Title: Uqcrc1 Cytochrome b-c1 complex subunit 1, mitochondrial in Rattus norvegicus [Q68FY0]

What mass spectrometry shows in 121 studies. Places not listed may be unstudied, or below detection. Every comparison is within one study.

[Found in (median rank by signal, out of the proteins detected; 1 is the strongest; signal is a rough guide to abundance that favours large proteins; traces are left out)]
left ventricle [#49 of 5400 (1 study)]
right ventricle [#44 of 3200 (2 studies, 29 to 58)]
heart ventricle [#36 of 2100 (1 study)]
spinal dorsal horn [#43 of 1700 (1 study)]
heart [#50 of 2100 (14 studies, middle half 43 to 77)]
kidney tubules [#85 of 5900 (1 study)]
atrial cardiomyocytes [#73 of 4400 (1 study)]
heart left ventricle [#64 of 3000 (6 studies, 36 to 180)]
left atrium [#99 of 5600 (1 study)]
medial amygdala [#95 of 4500 (1 study)]
right atrium [#110 of 5700 (1 study)]
glomerulus [#130 of 6200 (1 study)]
neocortex [#100 of 3300 (1 study)]
skeletal muscle [#94 of 2600 (2 studies, 69 to 120)]
medial prefrontal cortex [#130 of 4500 (1 study)]
kidney [#100 of 2900 (5 studies, 94 to 150)]
cardiomyocytes [#120 of 3500 (4 studies, 28 to 310)]
cerebellum molecular layer [#150 of 5100 (1 study)]
cerebellar white matter [#150 of 4900 (1 study)]
muscle [#84 of 1400 (1 study)]
hippocampus [#140 of 4000 (11 studies, middle half 120 to 200)]
frontal cortex [#180 of 5800 (2 studies, 74 to 280)]
brain [#130 of 3000 (8 studies, middle half 120 to 150)]
plantaris muscle [#80 of 1100 (1 study)]
tibialis anterior muscle [#65 of 640 (1 study)]
spinal cord [#190 of 5500 (4 studies, 87 to 210)]
cardiomyocyte-neuron co-culture [#140 of 2500 (1 study)]
visual cortex [#140 of 1900 (1 study)]
cortical neurons [#190 of 3300 (2 studies, 170 to 210)]
gastrocnemius muscle [#76 of 400 (1 study)]
trigeminal ganglion [#260 of 4800 (1 study)]
submandibular gland [#260 of 4700 (1 study)]
colon [#170 of 1800 (1 study)]
lateral septum [#240 of 3800 (1 study)]
primitive heart tube [#340 of 7100 (1 study)]
liver [#250 of 3000 (14 studies, middle half 200 to 310)]
testis [#260 of 3000 (4 studies, 250 to 340)]
INS-1 cells [#350 of 5000 (1 study)]
nucleus accumbens [#380 of 5900 (2 studies)]
primary hepatocytes [#230 of 2200 (1 study)]
cochlea [#230 of 2000 (1 study)]
cerebral cortex [#330 of 3900 (1 study)]
liver microtissues [#180 of 880 (1 study)]
cultured neuronal cells [#500 of 6300 (1 study)]
heart primordium [#560 of 7200 (1 study)]
ovary [#340 of 2400 (1 study)]
bone marrow mesenchymal stromal cells [#640 of 7300 (1 study)]
ependymal cells [#250 of 1100 (1 study)]
retina [#140 of 350 (1 study)]
oligodendrocyte precursor cells [#450 of 3400 (1 study)]
blood [#290 of 1400 (1 study)]
NR8383 cells [#490 of 3700 (2 studies, 310 to 670)]
cardiac fibroblasts [#430 of 2800 (1 study)]
NR8383 macrophages [#300 of 1300 (1 study)]
prostate [#520 of 3900 (1 study)]
lung [#620 of 5100 (3 studies, 460 to 630)]
INS-1E cells [#690 of 6300 (2 studies, 630 to 750)]
thymus [#550 of 3800 (1 study)]
C6 cells [#300 of 1100 (2 studies, 220 to 370)]
PC12 cells [#590 of 3600 (1 study)]
INS-1 832/13 cells [#580 of 3200 (1 study)]
astrocytes [#530 of 2200 (2 studies, 440 to 620)]
spleen [#580 of 2600 (1 study)]
biotube graft [#480 of 1600 (1 study)]
RCS cells [#710 of 3400 (1 study)]
neurointermediate lobe of pituitary [#1500 of 7400 (2 studies, 1200 to 1800)]
Sertoli cells [#1400 of 4400 (1 study)]
spermatids [#1400 of 4200 (1 study)]
spermatocytes [#1400 of 4300 (1 study)]

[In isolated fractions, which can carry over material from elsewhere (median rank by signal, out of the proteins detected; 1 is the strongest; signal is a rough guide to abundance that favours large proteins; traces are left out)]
heart, mitochondria [#14 of 790 (1 study)]
right ventricle, mitochondria [#33 of 2500 (1 study)]
hippocampus, synaptosomes [#32 of 2100 (1 study)]
INS-1E cells, nucleus [#120 of 9300 (1 study)]
cardiomyocytes, membranes and myofilaments [#57 of 1500 (1 study)]
striatum, membranes [#81 of 2400 (1 study)]
frontal cortex, synaptosomes [#160 of 6700 (1 study)]
liver, microsomes [#140 of 5400 (1 study)]
cultured neurons, membranes [#100 of 2300 (1 study)]
kidney, mitochondria [#64 of 810 (1 study)]
prefrontal cortex, synaptosomes [#110 of 1800 (1 study)]
hippocampus, synaptoneurosomes [#200 of 3800 (1 study)]
INS-1E cells, membranes [#480 of 9300 (1 study)]
spermatids, manchette [#310 of 1700 (1 study)]
L6 myoblasts, membranes [#610 of 6200 (1 study)]
PC12 cells, culture medium [#330 of 1200 (1 study)]

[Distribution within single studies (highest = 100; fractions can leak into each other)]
left ventricle 100, right ventricle 82, left atrium 36, right atrium 34
heart 100, skeletal muscle 45, brain 18, kidney 16, down to lung 2
kidney 100, skeletal muscle 95, testis 28, lung 11
kidney 100, brain 91, liver 53, testis 39
fractions of INS-1E cells: nucleus 100, membranes 17, whole 11, cytoplasm 1

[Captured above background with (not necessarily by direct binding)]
anti-AKAP2 immunoprecipitations from primary rat cardiac fibroblasts | AKAP2 immunoprecipitation vs control IgG | 9.4x (n=3)

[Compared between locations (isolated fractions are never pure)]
Rattus norvegicus | brain vs liver | 1.8x higher (n=3)
Rattus norvegicus | cardiac fibroblasts vs cardiomyocytes | 3.6x lower (n=3)
Rattus norvegicus INS-1E cells | cytoplasm vs total lysate | 61x lower (n=3)
Rattus norvegicus INS-1E cells | nucleus vs total lysate | 8.5x higher (n=3)
Rattus norvegicus | kidney vs lung | 7.8x higher (n=8, technical repeats)
Rattus norvegicus | kidney vs liver | 1.8x higher (n=3)
heart tissue of rats | left atrium vs left ventricle | 2.8x lower (n=3)
Rattus norvegicus | lung vs kidney | 9.4x lower (n=4)
Rattus norvegicus | skeletal muscle vs liver, both fresh frozen | 7.9x higher (n=4)
heart tissue of rats | right atrium vs right ventricle | 2.4x lower (n=3)
Rattus norvegicus | testis vs kidney | 3.4x lower (n=4)